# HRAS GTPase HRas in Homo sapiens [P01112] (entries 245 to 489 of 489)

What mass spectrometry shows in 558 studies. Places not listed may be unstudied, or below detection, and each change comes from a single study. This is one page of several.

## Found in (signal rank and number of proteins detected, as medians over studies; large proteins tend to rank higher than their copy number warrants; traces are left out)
- HepG2 cells  #3400 of 7200 (15 studies, middle half 2500 to 4200)
- H1299 cells  #3500 of 7500 (2 studies, 2800 to 4300)
- CD8+ CAR-T cells  #3200 of 6400 (1 study)
- NCI-H2030 cells  #3600 of 7900 (1 study)
- bronchial epithelial cells  #2700 of 4600 (2 studies, 2400 to 3100)
- urothelial cells  #3500 of 7500 (1 study)
- colorectal tumor  #3700 of 8000 (2 studies, 2000 to 5300)
- patient-derived glioblastoma cells  #2600 of 4100 (1 study)
- SEM cells  #3700 of 8100 (1 study)
- cancer-associated fibroblasts  #3300 of 6700 (2 studies, 2500 to 4200)
- 22Rv1 cells  #3200 of 6000 (3 studies, 2300 to 3700)
- bone marrow mesenchymal stem cells  #2600 of 4000 (1 study)
- articular chondrocytes  #3500 of 7200 (1 study)
- NT2-D1 cells  #2900 of 5000 (1 study)
- astrocytes (Homo sapiens with Severe acute respiratory syndrome coronavirus 2)  #3100 of 5600 (1 study)
- HFF-1 cells  #2600 of 4000 (3 studies, 1100 to 2800)
- SNU-423 cells  #3400 of 6600 (1 study)
- lung tumor  #3400 of 6800 (2 studies, 2500 to 4300)
- SK-OV-3 cells  #2900 of 4800 (1 study)
- C-28/I2 cells  #2600 of 3800 (1 study)
- A549 cells (Homo sapiens with Human adenovirus C serotype 5)  #3200 of 5600 (1 study)
- KM12C cells  #3500 of 6800 (1 study)
- HT-29 cells  #3900 of 8300 (4 studies, 2100 to 5500)
- liver  #3000 of 4900 (3 studies, 2100 to 3100)
- diffuse intrinsic pontine glioma cells  #2700 of 4100 (1 study)
- Huh1 cells  #3300 of 5900 (2 studies, 2400 to 4100)
- bronchial epithelial cells (Homo sapiens with Severe acute respiratory syndrome coronavirus 2)  #3200 of 5400 (1 study)
- HFFF-TERT fibroblasts (Homo sapiens with Human betaherpesvirus 5)  #3600 of 7000 (2 studies, 3500 to 3800)
- myotubes  #3000 of 4800 (1 study)
- GAMG cells  #3700 of 7400 (1 study)
- PSN1 cells  #4100 of 8900 (1 study)
- Hep3B2.1-7 cells  #3600 of 6600 (1 study)
- H441 cells  #4000 of 7700 (2 studies, 3300 to 4700)
- AsPC-1 cells  #3700 of 6700 (1 study)
- bronchial epithelial cells (Homo sapiens with Severe acute respiratory syndrome-related coronavirus)  #3400 of 5400 (1 study)
- hTERT RPE-1 cells  #3900 of 7100 (3 studies, 1400 to 4800)
- IMR-90 cells  #4300 of 8500 (1 study)
- gingival fibroblasts (Homo sapiens with Human alphaherpesvirus 1)  #3400 of 5200 (1 study)
- kidney cortex  #3700 of 6200 (1 study)
- GSC456 glioblastoma stem cells  #4000 of 7000 (1 study)
- BT-474 cells  #4300 of 8000 (2 studies, 3400 to 5300)
- HMy2.C1R cells  #4300 of 7700 (1 study)
- K562 cells  #4200 of 7600 (6 studies, 1700 to 5000)
- OCI-Ly1 cells  #4300 of 7900 (1 study)
- Ishikawa cells  #3600 of 5400 (2 studies, 2700 to 4500)
- MD55A3 cells  #4300 of 7700 (1 study)
- HAP1 cells  #4300 of 7600 (5 studies, 2100 to 5400)
- iPSC-derived neuronal cells  #4400 of 7600 (1 study)
- OECM-1 cells  #4100 of 6700 (1 study)
- Calu-3 cells (Homo sapiens with Severe acute respiratory syndrome coronavirus 2)  #4400 of 7500 (2 studies, 4000 to 4800)
- LGG275 astrocytoma cells  #3700 of 5300 (1 study)
- Panc 10.05 cells  #3800 of 5500 (1 study)
- Ewing sarcoma cells  #4400 of 7300 (1 study)
- embryonic stem cells  #4800 of 9000 (3 studies, 1500 to 6400)
- placenta barrier model  #4300 of 7000 (1 study)
- MV4-11 cells  #4300 of 6900 (2 studies, 3000 to 5600)
- RKO cells  #4400 of 7300 (3 studies, 3400 to 5000)
- tumor  #4100 of 6200 (1 study)
- SNU-C5 cells (Homo sapiens with Escherichia coli)  #5000 of 9100 (1 study)
- HT-1080 cells  #4700 of 8200 (3 studies, 3300 to 5000)
- exocrine pancreas  #4300 of 6700 (1 study)
- SNU-C5 cells  #4700 of 8000 (1 study)
- trophectoderm-like cells  #4900 of 8600 (1 study)
- embryoid bodies  #4500 of 7200 (1 study)
- iPSC-derived astrocytes (Homo sapiens with JC polyomavirus)  #4700 of 7600 (1 study)
- renal proximal tubular epithelial cells  #4700 of 7500 (1 study)
- pericytes (Homo sapiens with Severe acute respiratory syndrome coronavirus 2)  #4300 of 6500 (1 study)
- adrenal gland  #4300 of 6300 (3 studies, 2000 to 4700)
- hepatic stellate cells  #4300 of 6400 (1 study)
- renal proximal tubular epithelial cells (Homo sapiens with BK polyomavirus)  #4700 of 7500 (1 study)
- pericytes  #4500 of 6500 (1 study)
- pericytes (Homo sapiens with Human immunodeficiency virus 1 with Severe acute respiratory syndrome coronavirus 2)  #4500 of 6500 (1 study)
- liver sinusoidal endothelial cells  #4600 of 6800 (1 study)
- iPSC-derived microglia  #4600 of 6700 (2 studies, 4500 to 4800)
- A-498 cells  #4900 of 7400 (1 study)
- synovial membrane  #4800 of 7000 (1 study)
- cancer cell lines  #4900 of 7300 (1 study)
- THP-1 macrophages (Homo sapiens with Vaccinia virus)  #4900 of 7200 (1 study)
- Flp-In 293 cells  #5100 of 7700 (1 study)
- lymphoma cell lines  #5600 of 9100 (1 study)
- WM239A cells  #5000 of 7100 (1 study)
- kidney tubular epithelial cells  #5800 of 9200 (1 study)
- T-REx-293 cells  #5700 of 8900 (1 study)
- Mast97 cells  #5700 of 8700 (1 study)
- leukemic stem/progenitor cells  #5400 of 7800 (1 study)
- LS1034 cells  #5500 of 7900 (1 study)
- HEK293 Flp-In cells  #5700 of 8400 (1 study)
- iPSC-derived neural cells  #5700 of 8300 (1 study)
- KCNR cells  #5900 of 8700 (1 study)
- head and neck squamous cell carcinoma tumor  #6000 of 9200 (1 study)
- MAST109 cells  #5900 of 8700 (1 study)

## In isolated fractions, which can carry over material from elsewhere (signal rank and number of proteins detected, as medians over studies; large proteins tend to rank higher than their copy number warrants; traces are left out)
- NB-EBC1 cells, plasma membrane  #64 of 5000 (1 study)
- neuroblastoma xenograft, plasma membrane  #100 of 4300 (1 study)
- NLF cells, plasma membrane  #130 of 4300 (1 study)
- SH-SY5Y cells, plasma membrane  #140 of 4600 (1 study)
- Kelly cells, plasma membrane  #130 of 3400 (1 study)
- IMR-5 cells, plasma membrane  #160 of 4500 (1 study)
- NBL-S cells, plasma membrane  #170 of 4800 (1 study)
- A549 cells, early endosomes (Homo sapiens with Influenza A virus)  #240 of 7400 (1 study)
- A549 cells, late endosomes (Homo sapiens with Influenza A virus)  #240 of 7200 (1 study)
- NGP cells, plasma membrane  #280 of 5500 (1 study)
- LAPC-4 cells, extracellular vesicles  #320 of 5600 (1 study)
- SK-N-AS cells, plasma membrane  #290 of 4400 (1 study)
- SK-N-BE(2)-C cells, plasma membrane  #310 of 4900 (1 study)
- MDA-MB-231 cells, extracellular vesicles  #190 of 1600 (2 studies, 150 to 220)
- amniotic fluid, extracellular vesicles  #300 of 3400 (1 study)
- HEK293T cells, extracellular vesicles  #300 of 3100 (2 studies, 260 to 330)
- urine, extracellular vesicles  #220 of 1600 (4 studies, 190 to 620)
- Jurkat cells, SMA-resistant membranes  #230 of 1500 (1 study)
- iPSC-derived astrocytes, extracellular vesicles  #330 of 2700 (1 study)
- carotid atherosclerotic plaque, extracellular vesicles  #210 of 1100 (1 study)
- brain, extracellular vesicles  #340 of 2400 (2 studies, 240 to 440)
- MCF10A cells, extracellular vesicles  #310 of 2100 (1 study)
- HUVEC, extracellular vesicles (Homo sapiens with Zika virus)  #190 of 660 (1 study)
- ARPE-19 cells, extracellular vesicles  #310 of 1700 (1 study)
- HEK293T cells, REEP5-positive ER membrane vesicles  #460 of 3700 (1 study)
- Jurkat cells, extracellular vesicles  #530 of 4600 (1 study)
- HEK293 cells, mitochondria  #670 of 6900 (3 studies, 650 to 1000)
- brain microvascular endothelial cells, extracellular vesicles (Homo sapiens with Escherichia coli)  #280 of 1200 (1 study)
- ARPE-19 cells, early endosomes  #420 of 2600 (1 study)
- MRC-5 cells, membranes  #450 of 2800 (1 study)
- PC-3 cells, extracellular vesicles  #280 of 1000 (1 study)
- fetal cortex cerebroids, insoluble extracellular matrix fraction  #460 of 2500 (1 study)
- iPSC-derived motor neurons, synaptosomes  #530 of 3300 (1 study)
- rhabdomyosarcoma cells, membranes  #620 of 4500 (1 study)
- P493-6 cells, membranes  #500 of 2700 (1 study)
- fetal cortex cerebroids, soluble ECM fraction  #510 of 2800 (1 study)
- brain microvascular endothelial cells, extracellular vesicles  #380 of 1500 (1 study)
- NCCIT cells, membranes  #580 of 3400 (1 study)
- spinal cord, synaptoneurosomes  #790 of 5500 (1 study)
- virions (Human betaherpesvirus 5 with Homo sapiens)  #580 of 2800 (1 study)
- HT-29 cells, extracellular vesicles  #540 of 2300 (1 study)
- Expi293F cells, extracellular vesicles  #610 of 2900 (1 study)
- HUVEC, extracellular matrix deposit  #470 of 1700 (1 study)
- white matter, extracellular vesicles  #690 of 3500 (1 study)
- LNCaP cells, extracellular vesicles  #750 of 3800 (1 study)
- HEK293T cells, microsomes  #980 of 6400 (1 study)
- ARPE-19 cells, late endosomes  #620 of 2400 (1 study)
- nasal epithelial cells, mucus  #820 of 4000 (1 study)
- myoblasts, membranes  #710 of 3000 (1 study)
- K562 cells, lysosomes  #840 of 3700 (1 study)
- bronchial epithelial cells, mucus  #900 of 4000 (1 study)
- fetal cortex cerebroids, cellular CHAPS-soluble fraction  #750 of 2700 (1 study)
- brain white matter, myelin  #990 of 4600 (1 study)
- MDA-MB-231 cells, membranes  #1100 of 4300 (1 study)
- cerebral cortex, synaptoneurosomes  #1200 of 5400 (1 study)
- glioblastoma cells, mitochondria-associated membranes  #1600 of 7500 (1 study)
- SW480 cells, culture medium  #1500 of 5100 (1 study)
- cerebral cortex, microvessels  #1700 of 6100 (1 study)

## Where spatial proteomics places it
- plasma membrane  U2OS cells, MRC-5 cells, HFFF2 cells, fibroblasts, NCI-H322 cells, U251 cells, liver, HEK293 cells, SGBS adipocytes, SGBS preadipocytes, THP-1 cells, iNeurons, CFBE41o- cells

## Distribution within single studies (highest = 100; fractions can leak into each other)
- upper aerodigestive tract cancer cell lines 100, pleura cancer cell lines 81, pancreas cancer cell lines 80, stomach cancer cell lines 79, down to haematopoietic and lymphoid cancer cell lines 31
- SK-BR-3 cells 100, HCC1954 cells 58, HCC1187 cells 50, MCF7 cells 42, down to HCC70 cells 31
- T47D cells 100, HCC1419 cells 99, MDA-MB-157 cells 96, SUM149PT cells 72, down to HCC38 cells 55
- MDA-MB-453 cells 100, SUM185PE cells 96, MDA-MB-231 cells 70, MDA-MB-468 cells 59, down to BT-549 cells 41
- HT-29 cells 100, induced pluripotent stem cells 43, RKO cells 32
- RPMI-7951 cells 100, G-361 cells 72, SK-MEL-3 cells 63, SH-4 cells 61, down to A375 cells 35
- TALL-104 cells 100, CCRF-HSB-2 cells 83, Jurkat cells 80, NALM-16 cells 74, down to ALL-PO cells 32
- MDA-MB-453 cells extracellular vesicles 100, MCF7 cells extracellular vesicles 50, MDA-MB-231 cells extracellular vesicles 37, ZR-75 cells extracellular vesicles 21
- CAL-33 cells 100, SK-N-AS cells 63, Jurkat cells 53, HEK293T cells 45
- adipocytes 100, white adipose tissue 53, stromal vascular fraction 44
- SNU-387 cells 100, HLF cells 83, HLE cells 65, PH5CH hepatocytes 56, down to HepG2 cells 19
- BLM cells 100, SK-MEL-147 cells 79, A431 cells 63, Jurkat cells 56, down to K562 cells 29
- HPAC cells 100, SW1990 cells 97, PANC-1 cells 84, MIA PaCa-2 cells 47, down to Panc 10.05 cells 33
- SNU-387 cells 100, PH5CM-LTb1 cells 91, PH5CH-LTm cells 87, HLF cells 83, down to HepG2 cells 19
- NOMO-1 cells 100, K562 cells 56, MOLM-16 cells 41
- fractions of HEK293T cells: REEP5-positive ER membrane vesicles 100, microsomes 49, whole 21
- fractions of HEK293T cells: SEC61b-positive ER membrane vesicles 100, microsomes 63, whole 35

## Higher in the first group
- human A549 cells; NS1 G184R vs NS1 G184 virus (dsRNA-binding mutant, F103/M106 background): 1.8× (n=6)
- extracellular vesicles isolated from human amniotic fluid; term vs second trimester gestation: 2.5× (n=6)
- large extracellular vesicles isolated from blood plasma of healthy adults; 7 days storage vs immediate processing, citrate tube: quantified only in Citrate 7 d (n=3)
- 10-week cortical organoids differentiated from human induced pluripotent stem cells vs human induced pluripotent stem cells (UCLiOO017-A-1 line); cortical organoids (IDMA medium) vs undifferentiated iPSCs: 4.2× (n=3)
- 10-week cortical organoids differentiated from human induced pluripotent stem cells vs human induced pluripotent stem cells (UCLiOO017-A-1 line); cortical organoids (BrainPhys medium) vs undifferentiated iPSCs: 4.2× (n=3)
- human neural stem cells differentiated in culture for 14 days vs human neural stem cells in culture; 14 days of differentiation (PBS) vs undifferentiated: 2.5× (n=3)
- human gingival fibroblasts cultured in vitro; HSV-1 infection 48 h vs 0 h: 1.7× (n=3)
- human HCC827 lung adenocarcinoma cells; gefitinib-resistant HCC827/GR vs parental HCC827: 1.6× (n=3)
- human HCCLM3 hepatocellular carcinoma cells; TGFB1 (10 ng/mL, 48 h) vs untreated: 2.6× (n=3)
- human HCT-116 colon cancer cells; CB039 (24 h) vs DMSO: 1.5× (n=4)
- human HCT-116 colon cancer cells; CB093 (24 h) vs DMSO: 1.5× (n=4)
- human HEK293T cells; MG132 vs DMSO in complete medium: 2.1× (n=4)
- human HEK293T cells; MG132 vs DMSO in cysteine-free medium: 2.3× (n=4)
- human HEK293T cells; MLN4924 vs DMSO in cysteine-free medium: 2× (n=4)
- day-12 induced neurons derived from human H9 embryonic stem cells; ATG12 knockout vs wild type: 1.6× (n=3)
- human iPSC-derived cells carrying doxycycline-inducible NGN2, cultured feeder-free; day 7 of neuronal induction vs undifferentiated iPSCs: 4.8× (n=3)
- human iPSC-derived cells carrying doxycycline-inducible NGN2, cultured feeder-free; day 14 of neuronal induction vs undifferentiated iPSCs: 6.9× (n=3)
- human induced pluripotent stem cells differentiated into keratinocytes in culture; day 17 of differentiation vs day 0: 1.6× (n=5)
- human induced pluripotent stem cells differentiated into keratinocytes in culture; passage 0 vs day 17 of differentiation: 1.6× (n=5)
- human KOLF2.1J iPSCs differentiated into neurons in culture; day 7 of neuronal differentiation vs undifferentiated iPSCs: 2.6× (n=5)
- human KOLF2.1J iPSCs differentiated into neurons in culture; day 14 of neuronal differentiation vs undifferentiated iPSCs: 3.3× (n=5)
- human KOLF2.1J iPSCs differentiated into neurons in culture; day 21 of neuronal differentiation vs undifferentiated iPSCs: 3.9× (n=5)
- human KOLF2.1J iPSCs differentiated into neurons in culture; day 28 of neuronal differentiation vs undifferentiated iPSCs: 4.4× (n=5)
- human NGN3-inducible iPSC-derived neurons (NGN3m line) differentiated in culture; day 5 vs day 0 of doxycycline-induced NGN3 differentiation: 3.1× (n=3)
- human NGN3-inducible iPSC-derived neurons (NGN3m line) differentiated in culture; day 5 vs day 3 of doxycycline-induced NGN3 differentiation: 2.4× (n=3)
- human Ff-I01 iPSCs differentiated into hepatocyte-like cells in 2D culture; day 4 of differentiation vs day 0 iPSCs: 1.8× (n=2)
- human Ff-I01 iPSCs differentiated into hepatocyte-like cells in 2D culture; day 7 of differentiation vs day 0 iPSCs: 2.6× (n=3)
- human Ff-I01 iPSCs differentiated into hepatocyte-like cells in 2D culture; day 9 of differentiation vs day 0 iPSCs: 2.3× (n=3)
- human Ff-I01 iPSCs differentiated into hepatocyte-like cells in 2D culture; day 11 of differentiation vs day 0 iPSCs: 2.1× (n=3); this study has 2 more such comparisons
- human LUHMES cells differentiated towards neurons in culture; day 15 of differentiation vs day 0, wild type: 6.5× (n=3)
- human MCF7 breast cancer cells; STARD7 shRNA knockdown vs control shRNA: 1.7× (n=3)
- human MCF7 breast cancer cells; long-term estrogen-deprived (LTED) cells in their own estrogen-free medium vs parental cells in normal medium: 1.5× (n=3)
- human MCF7 breast cancer cells; long-term estrogen deprivation vs parental regular medium: 2× (n=3)
- human MDA-MB-231 breast cancer cells; palbociclib (7 days) vs DMSO, in serum-containing medium: 1.4× (n=2)
- serum-free culture medium of human MDA-MB-231 breast cancer cells; palbociclib (7 days) vs DMSO: 1.8× (n=3)
- human ReNcell neural stem cells differentiated into neurons; day 18 vs day 0 of neuronal induction, 3D culture: 1.3× (n=2)
- human SEM B-cell acute lymphoblastic leukemia cells carrying an auxin-inducible degron on CTCF; CTCF degradation by IAA (48 h) vs untreated: 2.2× (n=3)
- human SH-SY5Y neuroblastoma cells; retinoic acid in 10% FBS for 6 days vs undifferentiated: 1.9× (n=3)
- human SH-SY5Y neuroblastoma cells; retinoic acid in 3% FBS for 6 days vs undifferentiated: 1.6× (n=3)
- human SKBR3 cells; 10-fold excess cysteine vs complete medium (24 h): 1.7× (n=3)
- intact dorsal forebrain-enriched telencephalic organoids grown from human H9 embryonic stem cells; day 90 vs day 60: 1.4× (n=3)
- human U251 glioblastoma cells; 10 µM L41 (72 h) vs untreated: 1.8× (n=3)
- human U251 glioblastoma cells; 10 µM ALGERNON (72 h) vs untreated: 1.6× (n=3)
- human U251 glioblastoma cells under continuous temozolomide treatment; temozolomide for 6 days vs untreated: 1.5× (n=5)
- tissue-engineered human veins; reconditioning with whole blood vs decellularized: 1.4× (n=15)

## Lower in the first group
- human 22Rv1 prostate cancer cells vs human RWPE-1 benign prostate epithelial cells; 22Rv1 prostate cancer cells vs benign RWPE-1 cells, both in MEM: 1.6× (n=3)
- adrenal gland tissue from children; adrenocortical tumour vs normal adrenal tissue: 1.6× (n=32)
- surgically resected breast tissue from patients with triple-negative breast cancer; triple-negative breast tumor vs matched adjacent non-tumor tissue: 1.6× (n=9)
- laser-microdissected epithelial cells from human fallopian tube lesions and high-grade serous carcinoma; STIL vs FOXJ1-negative epithelium: 1.9× (n=8)
- laser-microdissected epithelial cells from human fallopian tube lesions and high-grade serous carcinoma; invasive carcinoma vs FOXJ1-negative epithelium: 2.6× (n=6)
- human HCT116 colon cancer cells; 40 µM berberine vs DMSO control: quantified only in control (n=3, technical repeats)
- extracellular vesicles from human HEK-293T cells; TSPAN3 overexpression vs CD63 overexpression: 1.8× (n=3)
- human induced pluripotent stem cells 201B7 vs human dermal fibroblasts HDF1388 in culture; iPSC 201B7 vs parental dermal fibroblasts: 6.8× (n=3)
- lysosomes isolated by Lyso-IP from human K562 CRISPRi cells (total lysosomal extract); ATP6V1E1 knockdown vs non-targeting control: 1.6× (n=3)
- human LNCaP prostate cancer cells vs human RWPE-1 benign prostate epithelial cells; LNCaP prostate cancer cells vs benign RWPE-1 cells, both in MEM: 1.8× (n=3)
- human NB1 neuroblastoma cells; ALKAL2 with lorlatinib vs ALKAL2 alone, 24 h: 1.4× (n=2)
- human SW620 colorectal adenocarcinoma cells vs human SW480 colorectal adenocarcinoma cells; SW620 vs SW480 cells: 1.6× (n=3)

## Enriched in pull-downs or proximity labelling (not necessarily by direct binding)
- acyl-biotin exchange pull-downs from human HEK293T cells; with hydroxylamine vs without hydroxylamine: 40× (n=2)
- click chemistry streptavidin pull-downs (hydroxylamine eluted) from human HEK293T cells; alk-16 labelling vs DMSO, both hydroxylamine eluted: quantified only in alk-16 (n=3)
- pull-downs from human HEK293T cells; SAD P protein S179P mutant pull-down vs negative control pull-down: 4.1× (n=3)
- anti-FLAG pull-downs from human MDA-MB-231 cells; Flag-UBL3 pull-down vs Flag empty vector: quantified only in Flag-UBL3 (n=3)

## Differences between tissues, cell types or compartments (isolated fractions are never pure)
- Homo sapiens; primary adipocytes vs stromal vascular fraction: 2.2× higher (n=7)
- extracellular vesicles isolated by density gradient from postmortem brain tissue of individuals with Alzheimer's disease; density fraction 4 (endo-lysosomal-enriched EVs) vs fraction 1 (plasma membrane-enriched EVs): 2× lower (n=8)
- extracellular vesicles isolated by density gradient from postmortem brain tissue of individuals with Alzheimer's disease; density fraction 7 (mitochondria-enriched EVs) vs fraction 4 (endo-lysosomal-enriched EVs): 2.1× lower (n=8)
- extracellular vesicles isolated by density gradient from postmortem brain tissue of individuals with Alzheimer's disease; density fraction 8 vs fraction 1: 2.9× lower (n=5)
- Homo sapiens cardiac progenitor cells extracellular vesicles; P1 subpopulation vs unfractionated bulk sEVs: 2.8× higher (n=4)
- small extracellular vesicles from human cardiac progenitor cell cultures, SEC-separated; P1 vs P2 subpopulation: 3× higher (n=4)
- Homo sapiens foreskin fibroblasts; nuclear vs cytoplasmic fraction, mock-infected: 1.8× lower (n=3)
- Homo sapiens; immortalized HCMEC/D3 cells vs primary HBMVEC: 1.5× lower (n=3)
- human HEK293T cells expressing cleavable epitope-tagged REEP5; microsomes vs cell lysate: 2.2× higher (n=3)
- human HEK293T cells expressing cleavable epitope-tagged SEC61b; microsomes vs cell lysate: 1.7× higher (n=3)
- Homo sapiens; HepG2 cells vs PH5CH hepatocytes: 2.6× lower (n=3)
- Homo sapiens; HT-29 cells vs iPSCs: 2.3× higher (n=3)
- extracellular vesicles from conditioned medium of human Jurkat cells; 100,000 g pellet vs 10,000 g pellet: 3.2× higher (n=3)
- extracellular vesicles from human MDA-MB-231 breast cancer cells; MoVes vs small EVs: 1.6× lower (n=3)
- Homo sapiens extracellular vesicles; MDA-MB-453 exosomes vs MCF7 exosomes: 2.1× higher (n=4)
- Homo sapiens; islets vs exocrine tissue, non-pregnant: 2× higher (n=6)
- Homo sapiens; SCC-25 cells vs HSC-6 cells: 2.1× higher (n=3)